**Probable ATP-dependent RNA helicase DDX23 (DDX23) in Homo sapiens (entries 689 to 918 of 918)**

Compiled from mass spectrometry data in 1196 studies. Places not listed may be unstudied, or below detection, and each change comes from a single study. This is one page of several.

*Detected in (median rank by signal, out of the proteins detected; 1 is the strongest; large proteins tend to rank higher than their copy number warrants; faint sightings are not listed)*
• jejunal mucosa: rank 3300 of 6400 (1 study)
• anterior lens capsule: rank 3000 of 5500 (1 study)
• myotubes: rank 2900 of 4800 (1 study)
• endometrium: rank 2600 of 4000 (1 study)
• QH cells: rank 2500 of 3500 (1 study)
• bile duct: rank 3000 of 4600 (1 study)
• cerebral cortex: rank 3600 of 6100 (2 studies, 3500 to 3600)
• thoracic aorta: rank 3800 of 6800 (1 study)
• soleus muscle: rank 3500 of 5800 (1 study)
• head and neck squamous cell carcinoma tumor: rank 4600 of 9200 (1 study)
• hippocampal graft (Homo sapiens with Mus musculus): rank 4200 of 7600 (1 study)
• CA1 region of hippocampus: rank 3600 of 5300 (1 study)
• myocardium: rank 3800 of 6000 (1 study)
• germinal vesicle oocytes: rank 4000 of 6000 (1 study)

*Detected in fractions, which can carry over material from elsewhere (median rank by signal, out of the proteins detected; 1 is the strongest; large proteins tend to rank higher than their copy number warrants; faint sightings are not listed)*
• Huh7 cells, nucleus: rank 87 of 4200 (1 study)
• HEK293 cells, chromatin: rank 100 of 4500 (1 study)
• HAP1 cells, nucleus: rank 87 of 2400 (1 study)
• RPE1 cells, chromatin: rank 160 of 4600 (1 study)
• fibroblasts, nucleus (Homo sapiens with Murine respirovirus): rank 200 of 6600 (1 study)
• fibroblasts, nucleus: rank 210 of 6600 (1 study)
• HCT116 cells, nucleus: rank 200 of 2700 (3 studies, 100 to 940)
• KBM-7 cells, chromatin: rank 220 of 3200 (1 study)
• HEK293T cells, microsomes: rank 320 of 6400 (1 study)
• REH cells, nucleus: rank 150 of 1400 (1 study)
• HEK293F cells, nucleus: rank 300 of 5100 (1 study)
• HL-60 cells, nucleus: rank 170 of 1300 (1 study)
• Jurkat cells, nucleus: rank 200 of 1900 (1 study)
• PC-3 cells, membranes: rank 320 of 4600 (1 study)
• K562 cells, NP-40-soluble fraction: rank 400 of 5400 (1 study)
• SU-DHL-5 cells, chromatin: rank 330 of 3400 (1 study)
• HEK293 cells, nucleus: rank 200 of 1200 (1 study)
• BEAS-2B cells, nucleus: rank 350 of 3600 (1 study)
• U2OS cells, nucleus: rank 330 of 3100 (1 study)
• naive pluripotent stem cells, chromatin: rank 500 of 5600 (1 study)
• U2OS cells, chromatin: rank 430 of 3600 (2 studies, 340 to 520)
• MDS-L cells, nucleus: rank 380 of 2400 (1 study)
• foreskin fibroblasts, nucleus: rank 520 of 4500 (1 study)
• HEK293 cells, polysome fractions 9-10: rank 440 of 2900 (1 study)
• HEK293 cells, nucleoplasm: rank 510 of 3700 (2 studies, 450 to 560)
• Huh7 cells, cytoplasm: rank 670 of 5700 (1 study)
• MDA-MB-231 cells, nucleus: rank 610 of 4600 (1 study)
• HEK293 cells, exported nanoparticle-condensate complexes: rank 470 of 2500 (1 study)
• MCF7 cells, extracellular vesicles: rank 490 of 2600 (1 study)
• HEK293 cells, Sarkosyl-soluble fraction: rank 550 of 3300 (1 study)
• HEK293 cells, polysome fractions 11-20: rank 460 of 2300 (1 study)
• KU812 cells, RNA-binding proteome: rank 360 of 1400 (1 study)
• HEK293T cells, extracellular vesicles: rank 650 of 4200 (1 study)
• engineered vascular tissue, ECM-enriched extract (guanidine): rank 920 of 7800 (1 study)
• brain microvascular endothelial cells, extracellular vesicles: rank 580 of 2900 (1 study)
• SH-SY5Y cells, cell surface: rank 550 of 2300 (1 study)
• colorectal cancer cell lines, culture medium: rank 730 of 4100 (1 study)
• KM12L4a cells, culture medium: rank 610 of 2700 (1 study)
• lung cancer cell lines, culture medium: rank 780 of 4100 (1 study)
• pancreatic cancer cell lines, culture medium: rank 860 of 4100 (1 study)
• H1299 cells, nuclear inclusions: rank 790 of 3300 (1 study)
• AMO-1 cells, cell surface: rank 770 of 2700 (2 studies, 570 to 980)
• NCI-H358 cells in decellularized lung scaffold, extracellular matrix extract (Homo sapiens with Rattus norvegicus): rank 830 of 3000 (1 study)
• IMR-90 cells, insoluble fraction: rank 1300 of 7300 (1 study)
• virions (Zaire ebolavirus with Homo sapiens): rank 910 of 3300 (1 study)
• BLaER1 cells, chromatin: rank 1100 of 4800 (1 study)
• cancer-associated fibroblasts, culture medium: rank 1100 of 4100 (1 study)
• kidney organoids, cellular fraction: rank 1100 of 4100 (1 study)
• HEK293 cells, cytosol: rank 1000 of 3500 (1 study)
• rhabdomyosarcoma cells, membranes: rank 1200 of 4500 (1 study)
• HEK293 cells, soluble fraction: rank 1200 of 4300 (1 study)
• fibroblasts, organelles: rank 1600 of 6700 (1 study)
• A549 cells, early endosomes (Homo sapiens with Influenza A virus): rank 1900 of 7400 (1 study)
• glioblastoma cells, mitochondria-associated membranes: rank 1900 of 7500 (1 study)
• cerebral cortex, microvessels: rank 1800 of 6100 (1 study)
• engineered vascular tissue, soluble extract: rank 2400 of 8100 (1 study)

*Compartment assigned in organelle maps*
• nucleus: U2OS cells, NCI-H1568 cells, NCI-H1975 cells, NCI-H2009 cells, NCI-H727 cells, HEK293 cells, SGBS adipocytes, SGBS preadipocytes, THP-1 cells, HCT116 cells, CFBE41o- cells
• high-density nucleosol, including ribosome: HCC827 cells, MCF7 cells, NCI-H322 cells, U251 cells

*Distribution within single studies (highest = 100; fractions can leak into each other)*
• MDA-MB-453 cells 100, HCC1937 cells 92, SUM185PE cells 80, HCC2157 cells 66, down to BT-549 cells 42
• THP-1 cells 100, SET-2 cells 98, ML-2 cells 92, SIG-M5 cells 89, down to SKM-1 cells 47
• KYSE-270 cells 100, SU.86.86 cells 62, TT cells 51, COR-L24 cells 43
• stromal vascular fraction 100, white adipose tissue 50, adipocytes 26
• MCF7 cells 100, Jurkat cells 91, K562 cells 82, NCI-H2030 cells 62, down to NCI-H1975 cells 35
• MIA PaCa-2 cells 100, AsPC-1 cells 91, SW1990 cells 89, HPAC cells 69, down to Panc 10.05 cells 55
• GIN8 cells 100, GIN31 cells 80, GIN28 cells 70, astrocytes 48
• A2780 cells 100, IGROV1 cells 93, CaOV3 cells 81, NIH:OVCAR-3 cells 73, down to ES-2 cells 46
• fractions of neural stem cells: nucleus 100, whole 39, cytosol 32
• fractions of HEK293T cells: microsomes 100, whole 62, REEP5-positive ER membrane vesicles 38
• fractions of HEK293T cells: microsomes 100, whole 55, SEC61b-positive ER membrane vesicles 45

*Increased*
• surgically resected breast tissue from patients with triple-negative breast cancer | triple-negative breast tumor vs matched adjacent non-tumor tissue | 1.5× (n=9)
• human cerebral organoids derived from stem cells | day 25 vs day 0 of differentiation | 1.3× (n=4)
• formalin-fixed paraffin-embedded tissue from colorectal cancer patients | primary colorectal cancer tumour vs normal colon tissue | 1.6× (n=16)
• colon tissue from colorectal cancer patients | colorectal cancer tumor vs adjacent normal tissue | 1.7× (n=45)
• detergent-insoluble fraction of dorsolateral prefrontal cortex from human post-mortem brain | Alzheimer's disease vs healthy control | 1.9× (n=12)
• crude chromatin fraction of human HEK293 cells | heat shock vs control | 3.2× (n=3)
• crude chromatin fraction of human HEK293 cells | heat shock followed by recovery vs control | 2.8× (n=3)
• polysomes isolated from human Huh7 cells | poliovirus (3 h) vs mock | 2.1× (n=3)
• polysomes isolated from human Huh7 cells | poliovirus (4 h) vs mock | 1.6× (n=3)
• human hiPSC-derived Ngn2-induced neurons vs human hiPSCs | Ngn2-induced neurons (18 days) vs hiPSCs | 2.4× (n=2)
• human Ff-I01 iPSCs differentiated into hepatocyte-like cells in 2D culture | day 7 of differentiation vs day 0 iPSCs | 1.6× (n=3)
• human Ff-I01 iPSCs differentiated into hepatocyte-like cells in 2D culture | day 9 of differentiation vs day 0 iPSCs | 1.5× (n=3)
• human Ff-I01 iPSCs differentiated into hepatocyte-like cells in 2D culture | day 11 of differentiation vs day 0 iPSCs | 1.4× (n=3)
• liver tissue from patients with hepatocellular carcinoma | hepatocellular carcinoma tumor vs adjacent non-tumor tissue | 3.6× (n=124)
• human MCF-7 breast cancer cells FACS-sorted from 3D spheroids | co-culture with neural progenitor cells vs spheroids alone | 1.3× (n=4)
• neural progenitor cells differentiated from human induced pluripotent stem cells vs human induced pluripotent stem cells | neural progenitor cells vs pluripotent stem cells | 2.5× (n=6)
• formalin-fixed paraffin-embedded pancreas tissue from people | pancreatoblastoma vs normal | 2.1× (n=9)
• patient-derived SU-DIPGXIII diffuse midline glioma cells | FB23-2 (8 µM, 24 h) vs DMSO | 2.2× (n=3)
• human SW620 colorectal cancer cells | oxaliplatin vs untreated, both with OGT knockdown | 1.9× (n=3)

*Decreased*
• primary B cells isolated from human peripheral blood and cultured | EBV infection (4 days) vs uninfected | 1.3× (n=3)
• primary B cells isolated from human peripheral blood and cultured | EBV infection (7 days) vs uninfected | 1.3× (n=3)
• primary B cells isolated from human peripheral blood and cultured | EBV infection (14 days) vs uninfected | 1.3× (n=3)
• primary B cells isolated from human peripheral blood and cultured | EBV infection (28 days) vs uninfected | 1.4× (n=3)
• human BxPC-3 pancreatic ductal adenocarcinoma cells | RS-35d (20 µM, 24 h) vs DMSO vehicle | 2.5× (n=3)
• 10-week cortical organoids differentiated from human induced pluripotent stem cells vs human induced pluripotent stem cells (UCLiOO017-A-1 line) | cortical organoids (BrainPhys medium) vs undifferentiated iPSCs | 1.9× (n=3)
• human HEK293T cells | cysteine-free medium vs complete medium (24 h) | 1.9× (n=4)
• human HEK293T cells | MG132 vs DMSO in cysteine-free medium | 1.6× (n=4)
• human induced pluripotent stem cells undergoing hepatogenic differentiation | day 12 of hepatogenic differentiation vs day 0 undifferentiated | 1.8× (n=4)
• human induced pluripotent stem cells undergoing hepatogenic differentiation | day 12 of HC3X differentiation vs day 0 undifferentiated | 2× (n=4)
• human induced pluripotent stem cells undergoing hepatogenic differentiation | day 20 of HC3X differentiation vs day 0 undifferentiated | 2.4× (n=4)
• human embryonic stem cell-derived skeletal muscle myotubes (GENEA016 line) differentiated in culture | testosterone, follistatin and myokine cocktail combined vs untreated | 1.5× (n=3)
• human embryonic stem cell-derived skeletal muscle myotubes (GENEA016 line) differentiated in culture | follistatin vs untreated | 1.7× (n=3)
• human hTERT RPE-1 retinal pigment epithelial cells | ionizing radiation-induced senescence vs proliferating cells | 1.9× (n=4)
• H9 human embryonic stem cells differentiating into induced neurons by NGN2 induction | day 1 vs day 0 of neuronal differentiation | 2× (n=2)
• H9 human embryonic stem cells differentiating into induced neurons by NGN2 induction | day 2 vs day 0 of neuronal differentiation | 2.1× (n=2)
• H9 human embryonic stem cells differentiating into induced neurons by NGN2 induction | day 4 vs day 0 of neuronal differentiation | 1.5× (n=2)
• H9 human embryonic stem cells differentiating into induced neurons by NGN2 induction | day 6 vs day 0 of neuronal differentiation | 1.3× (n=2); this study has 2 more such comparisons
• human iPSC-derived NGN2-induced glial-free excitatory neurons (igNeurons) differentiated from iPSCs | 9 days of differentiation vs undifferentiated iPSCs | 2× (n=3)
• human iPSC-derived NGN2-induced glial-free excitatory neurons (igNeurons) differentiated from iPSCs | day 40 neurons vs undifferentiated iPSCs | 3.4× (n=3)
• human iPSC-derived cells carrying doxycycline-inducible NGN2, cultured feeder-free | day 7 of neuronal induction vs undifferentiated iPSCs | 1.6× (n=3)
• human iPSC-derived cells carrying doxycycline-inducible NGN2, cultured feeder-free | day 14 of neuronal induction vs undifferentiated iPSCs | 1.6× (n=3)
• human iPSC-derived cardiomyocytes | day 60 vs day 5 of maturation, wild type | 2.4× (n=3)
• human iPSC-derived cardiomyocytes | day 60 vs day 5 of maturation, cTnC D65A mutant | 1.9× (n=3)
• human iPSC-derived endothelial cells vs human induced pluripotent stem cells | iPSC-derived endothelial cells (day 21) vs undifferentiated iPSCs | 2.3× (n=3)
• human KOLF2.1J iPSCs differentiated into neurons in culture | day 7 of neuronal differentiation vs undifferentiated iPSCs | 1.7× (n=5)
• human KOLF2.1J iPSCs differentiated into neurons in culture | day 10 of neuronal differentiation vs undifferentiated iPSCs | 1.6× (n=5)
• human KOLF2.1J iPSCs differentiated into neurons in culture | day 14 of neuronal differentiation vs undifferentiated iPSCs | 1.7× (n=5)
• human KOLF2.1J iPSCs differentiated into neurons in culture | day 21 of neuronal differentiation vs undifferentiated iPSCs | 2.2× (n=5)
• human KOLF2.1J iPSCs differentiated into neurons in culture | day 28 of neuronal differentiation vs undifferentiated iPSCs | 2.1× (n=5)
• NP-40-soluble proteins of human K562 cells | heat shock (0 h recovery) vs mock shock | 1.4× (n=3)
• NP-40-soluble proteins of human K562 cells | heat shock (1 h recovery) vs mock shock | 1.4× (n=3)
• NP-40-soluble proteins of human K562 cells | heat shock (2 h recovery) vs mock shock | 1.3× (n=3)
• lysosomes isolated by Lyso-IP from human K562 CRISPRi cells (total lysosomal extract) | MYLIP knockdown vs non-targeting control | 1.4× (n=3)
• lysosomes isolated by Lyso-IP from human K562 CRISPRi cells (total lysosomal extract) | ATP6V1E1 knockdown vs non-targeting control | 2.1× (n=3)
• RNA-crosslinked protein interphase (OOPS) from human KU812 cells | RUNX1 depletion vs control | 2.2× (n=3)
• monocyte-derived myeloid cells from healthy human blood donors vs monocytes from healthy human blood donors | M2 macrophages vs monocytes | 2.1× (n=3)
• WHO grade I meningioma tumour tissue from patients | formalin-fixed paraffin-embedded vs fresh frozen preservation | 1.9× (n=8)
• monocyte-derived myeloid cells from healthy human blood donors | CAF-induced MDSC vs immature dendritic cells | 1.6× (n=3)
• human OV231 ovarian cancer cells | wheldone (1 µM, 24 h) vs DMSO | 1.5× (n=3)
• human ReNcell neural stem cells differentiated into neurons | day 18 vs day 0 of neuronal induction, 2D culture | 1.5× (n=2)
• human ReNcell neural stem cells differentiated into neurons | day 18 vs day 0 of neuronal induction, 3D culture | 1.3× (n=2)
• human SKBR3 cells | 10-fold excess cysteine vs complete medium (24 h) | 1.7× (n=3)
• full-thickness skin biopsies from leg wounds of healthy older adults | 2 days after wounding vs 1 day after wounding | 1.6× (n=14)
• full-thickness skin biopsies from leg wounds of healthy older adults | 7 days after wounding vs 1 day after wounding | 1.9× (n=14)
• in vitro stimulated primary human T cells | chronic vs acute stimulation at day 6 | 1.6× (n=3)
• in vitro stimulated primary human T cells | chronic vs acute stimulation at day 8 | 1.6× (n=3)
• human WI-38 fibroblast cells | aging vs control | 1.6×

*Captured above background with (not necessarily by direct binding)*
• streptavidin pull-downs of biotinylated proteins from human A549 cells expressing BRD9-TurboID vs streptavidin pull-downs of biotinylated proteins from human A549 cells expressing mCherry-TurboID | BRD9-TurboID vs mCherry-TurboID control | 8× (n=3)
• co-immunoprecipitations from human A549-ACE2 cells | anti-SND1 pull-down vs IgG, uninfected cells | 2.5× (n=2)
• anti-FLAG pull-downs from human AC16 cardiomyocytes | FLAG-PLIN5(Δ461-463) pull-down vs FLAG-β-Gal pull-down | quantified only in PLIN5 Δ461-463 IP (n=3)
• immunoprecipitates from human chronic lymphocytic leukemia cells vs immunoprecipitates from human B-cell lysates | TCL1A antibody pull-down vs IgG isotype control | quantified only in CLL TCL1A IP (n=3)
• immunoprecipitates from cultured human cells carrying a control Renilla sgRNA | DHX15 pull-down vs control IgG | 25× (n=3)
• streptavidin pull-downs from human HCT116 cells | RPN11-tag pull-down vs untagged wild-type control, both crosslinked | 3× (n=2)
• APEX proximity-labelling streptavidin pull-downs from human HEK293 cells expressing mu-opioid receptor | EYA4-APEX vs cytosolic APEX | 4.6× (n=3)
• streptavidin pull-downs of biotinylated proteins from human HEK293 Flp-In T-REx cells expressing FLAG-TurboID constructs | full-length RNPS1-TurboID vs NLS-TurboID control | 16× (n=4)
• streptavidin pull-downs of biotinylated proteins from human HEK293 Flp-In T-REx cells expressing FLAG-TurboID constructs | RNPS1 C-terminal deletion-TurboID vs NLS-TurboID control | 4.8× (n=4)
• streptavidin pull-downs of biotinylated proteins from human HEK293 Flp-In T-REx cells expressing Myc-UltraID constructs | full-length RNPS1-UltraID vs NLS-UltraID control | quantified only in RNPS1 full-length (n=4)
• anti-FLAG pull-downs from human HEK293 cells stably expressing FLAG-HA-tagged proteins | KAT6A wild-type pull-down vs GFP alone | 3.3× (n=2)
• anti-FLAG pull-downs from human HEK293 cells stably expressing FLAG-HA-tagged proteins | KAT6A WH1 KQ-AA mutant pull-down vs GFP alone | 3.6× (n=3)
• anti-GFP co-IPs from human HEK293T cells expressing eGFP-tagged proteins | wild-type eGFP-FUS co-IP vs FLAG-eGFP control co-IP | quantified only in WT FUS (n=3)
• anti-GFP co-IPs from human HEK293T cells expressing eGFP-tagged proteins | P525L eGFP-FUS co-IP vs FLAG-eGFP control co-IP | quantified only in P525L FUS (n=3)
• StrepII pull-downs from human HEK293T cells | StrepII-GIGYF2 pull-down with RNase A vs mock transfection beads | 2.1× (n=3)
• anti-GFP chromatin pull-downs from human HEK293T cells with doxycycline-induced GFP-tagged protein | ZBTB11-GFP pull-down vs GFP alone | quantified only in ZBTB11-GFP (n=2)
• anti-GFP chromatin pull-downs from human HEK293T cells with doxycycline-induced GFP-tagged protein | ZBTB7A-GFP pull-down vs GFP alone | quantified only in ZBTB7A-GFP (n=2)
• anti-GFP pull-downs from human HEK293T cells expressing EGFP-RBM10 vs anti-GFP pull-downs from human HEK293T cells expressing EGFP | EGFP-RBM10 pull-down vs EGFP alone, both untreated | quantified only in RBM10 untreated (n=3)
• anti-FLAG pull-downs from human HEK293T cells transfected with N-terminal Strep-Flag-tagged constructs | CEP70 CC1-2 fragment pull-down vs RAF1 control pull-down | 2.2× (n=6)
• anti-GFP pull-downs from human HEK293T cells | GFP-PP1-NIPP1 pull-down vs GFP alone | quantified only in GFP-PP1-NIPP1 (n=3)
• anti-FLAG pull-downs from human HEK293T cells expressing dCas9 and a CXCR4-targeting gRNA | MCP-VIRF2-HSF1 pull-down vs unfused MCP pull-down | 2× (n=4)
• anti-FLAG pull-downs from human HEK293T cells expressing dCas9 and a CXCR4-targeting gRNA | MCP-MLLx3-HSF1 pull-down vs unfused MCP pull-down | 2.1× (n=4)
• anti-FLAG pull-downs from human HEK293T cells expressing dCas9 and a CXCR4-targeting gRNA | MCP-E1A-HSF1-MLLx3 pull-down vs unfused MCP pull-down | 2.8× (n=4)
• anti-FLAG pull-downs from human HEK293T cells expressing dCas9 and a CXCR4-targeting gRNA | MCP-VIRF2-ICP4-11-MLLx3 pull-down vs unfused MCP pull-down | 2.7× (n=4)
• anti-FLAG pull-downs from nuclear extract of human induced pluripotent stem cells | MBD3-3xFLAG pull-down vs untagged control pull-down | 2.7× (n=3)
• immunoprecipitates from iPSC-derived human neural stem cells (day 15) | PRPF6 pull-down vs no-antibody control | quantified only in PRPF6 IP (n=4)
• RIME pull-downs from human MCF-7 cells | ERα pull-down vs IgG, both dTRIM24-treated | 2.1× (n=4)
• anti-GFP pull-downs from human MDA-MB-231 cells expressing SRSF7-GFP vs anti-GFP pull-downs from human MDA-MB-231 cells expressing GFP | SRSF7-GFP pull-down vs GFP alone, both with DMSO-free untreated cells | 9.4× (n=4)
• pull-downs from nuclear and chromatin lysates of human THP-1 cells | CDK11 pull-down vs rabbit IgG, OTS964-treated cells | 5.7× (n=3)
• BioID proximity-labelled proteins from human T-REx HEK293 cells | NS5 BioID vs negative control | 4× (n=4)
• RIME chromatin pull-downs from human VCaP cells | AR pull-down vs normal rabbit serum control pull-down, both with DHT for 2 h | quantified only in AR DMSO DHT (n=3)

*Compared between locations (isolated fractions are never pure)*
• Homo sapiens | embryonal carcinoma cells vs foreskin fibroblasts | 2.1× higher (n=3)
• Homo sapiens A549 cells | late vs early endosomes, infected without amphotericin B | 1.9× lower (n=3)
• Homo sapiens | primary adipocytes vs stromal vascular fraction | 3.5× lower (n=7)
• archival FFPE triple-negative breast cancer tissue, laser-microdissected cellular neighborhoods | immune-enriched vs tumor-enriched cellular neighborhood | 1.5× lower (n=4)
• Homo sapiens culture medium | CAF secretome vs colorectal cancer cell secretome | 1.4× lower (n=9)
• Homo sapiens CD4+ T cells | nucleus vs cytosol, resting cells | 6.4× higher (n=3)
• cortical brain tissue of healthy adult humans | isolated cerebral vessels vs bulk cortical tissue | 7.1× higher (n=4)
• Homo sapiens cultured cells | nucleus vs cytoplasm in mock-infected cells | 70× higher (n=4)
• laser-capture microdissected formalin-fixed lung tissue from humans | epithelium overlying fibroblastic foci vs IPF alveoli | 4× higher (n=11)
• Homo sapiens | foreskin fibroblasts vs HS980 embryonic stem cells | 1.3× lower (n=3)
• Homo sapiens foreskin fibroblasts | nuclear vs cytoplasmic fraction, mock-infected | 21× higher (n=3)
• Homo sapiens HEK293F cells | nuclear fraction vs cytoplasmic fraction | 19× higher (n=4)
• human HEK293T cells expressing cleavable epitope-tagged REEP5 | microsomes vs cell lysate | 1.5× higher (n=3)
• human HEK293T cells expressing cleavable epitope-tagged SEC61b | microsomes vs cell lysate | 1.7× higher (n=3)
• Homo sapiens | HUVECs vs iPSCs | 2.9× lower (n=3)
• Homo sapiens iPSC-derived cortical neurons | neurites vs somata, wild-type ZNF804A | 3× lower (n=5)
• sorted cells of the IDH1-mutant astrocytoma-derived line LGG275 after growth factor withdrawal | CD44-negative GLAST-negative oligodendrocyte-like cells vs CD44-positive GLAST-positive astrocyte-like cells | 1.6× higher (n=3)
• human neural stem cells | nucleus vs whole cell input | 2.6× higher (n=4)
• human neural stem cells | nucleus vs cytosol | 3.1× higher (n=4)
• Homo sapiens | stroma vs tumor epithelium | 2.2× lower (n=15)
• Homo sapiens | RKO cells vs iPSCs | 1.4× higher (n=3)
• Homo sapiens | SCC-25 cells vs HSC-6 cells | 1.6× lower (n=3)
• Homo sapiens | whole adipose tissue vs stromal vascular fraction | 1.9× lower (n=7)

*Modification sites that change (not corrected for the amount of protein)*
• S106 phosphorylation (Q9BUQ8): human PANC-1 pancreatic carcinoma cells | vvDD-IL2 vaccinia virus infection vs mock | 1.3× higher (n=4)
• S106 phosphorylation (Q9BUQ8): human retinal pigment epithelial cells | USP7 inhibitor (2 h) vs untreated | 1.7× lower (n=3)
• S106 phosphorylation (Q9BUQ8): human retinal pigment epithelial cells | USP7 inhibitor (4 h) vs untreated | 2.1× lower (n=2)
• S106 phosphorylation (Q9BUQ8): human retinal pigment epithelial cells | okadaic acid vs untreated | 1.3× lower (n=3)
• S106 phosphorylation (Q9BUQ8): human SW837 colorectal cancer cells | MRTX1257 (24 h) vs DMSO | 1.5× higher (n=4)
• S106 phosphorylation (Q9BUQ8): human SW837 colorectal cancer cells | MRTX1257 (72 h) vs DMSO | 1.8× higher (n=4)
• S107 phosphorylation (Q9BUQ8): human OVCAR5 ovarian cancer cells | cisplatin for 24 h vs untreated, V5-CT45 cells | 2.2× higher (n=4)
• S107 phosphorylation (Q9BUQ8): human RPE1 epithelial cells | DYRK1B-SFB overexpression (doxycycline, 36 h) vs DYRK1B control line | 1.5× lower (n=2)
• S109 phosphorylation (Q9BUQ8): human NCI-H358 lung cancer cells | MRTX1257 (24 h) vs DMSO | 1.3× higher (n=4)
• S109 phosphorylation (Q9BUQ8): human MIA PaCa-2 pancreatic cancer cells | MRTX1257 (24 h) vs DMSO | 1.4× higher (n=4)
• S109 phosphorylation (Q9BUQ8): human OVCAR5 ovarian cancer cells | cisplatin for 24 h vs untreated, V5-CT45 cells | 1.7× higher (n=4)
• S109 phosphorylation (Q9BUQ8): human retinal pigment epithelial cells | okadaic acid vs untreated | 1.4× lower (n=3)
• S109 phosphorylation (Q9BUQ8): human RPE1 epithelial cells | DYRK1B-SFB overexpression (doxycycline, 36 h) vs DYRK1B control line | 1.5× lower (n=2)
• S109 phosphorylation (Q9BUQ8): human SW837 colorectal cancer cells | MRTX1257 (24 h) vs DMSO | 1.4× higher (n=4)
• S109 phosphorylation (Q9BUQ8): human SW837 colorectal cancer cells | MRTX1257 (72 h) vs DMSO | 1.6× higher (n=4)
• S14 phosphorylation (Q9BUQ8): human Jurkat T cells | activation for 6 h vs unstimulated | 2× lower (n=3)
• S14 phosphorylation (Q9BUQ8): human MM.1S multiple myeloma cells | z-VAD-FMK added to carfilzomib vs carfilzomib alone | 1.6× lower (n=3)
• S14 phosphorylation (Q9BUQ8): human OVCAR-8 ovarian cancer cells | brigatinib (2.5 µM, 24 h) vs untreated | 1.4× higher (n=3)
• S14 phosphorylation (Q9BUQ8): human retinal pigment epithelial cells | okadaic acid vs untreated | 1.5× lower (n=3)
• S14 phosphorylation (Q9BUQ8): human RPE1 epithelial cells | DYRK1B-SFB overexpression (doxycycline, 36 h) vs DYRK1B control line | 1.4× lower (n=2)
• S143 phosphorylation (Q9BUQ8): human PANC-1 pancreatic carcinoma cells | vvDD-IL2 vaccinia virus infection vs mock | 3.2× higher (n=4)
• S16 phosphorylation (Q9BUQ8): human retinal pigment epithelial cells | okadaic acid vs untreated | 1.5× lower (n=3)
• S39 phosphorylation (Q9BUQ8): human Jurkat T cells | activation for 18 h vs unstimulated | 2.6× lower (n=3)
• S39 phosphorylation (Q9BUQ8): human retinal pigment epithelial cells | okadaic acid vs untreated | 1.6× lower (n=3)
• T25 phosphorylation (Q9BUQ8): human MIA PaCa-2 pancreatic cancer cells | MRTX1257 (24 h) vs DMSO | 1.8× higher (n=4)
• T25 phosphorylation (Q9BUQ8): human SW837 colorectal cancer cells | MRTX1257 (72 h) vs DMSO | 1.8× higher (n=4)